# Chlorocebus sabaeus RICTOR – RPTOR independent companion of MTOR complex 2 [A0A0D9RWN0]

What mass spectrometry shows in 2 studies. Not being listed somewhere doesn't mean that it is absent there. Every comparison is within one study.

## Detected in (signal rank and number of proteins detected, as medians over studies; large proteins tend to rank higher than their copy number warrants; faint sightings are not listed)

Vero E6 cells — #1900 of 4000 (1 study)
Vero E6 cells (Chlorocebus sabaeus with Severe acute respiratory syndrome coronavirus 2) — #2400 of 4300 (1 study)
COS-7 cells — #5100 of 7900 (1 study)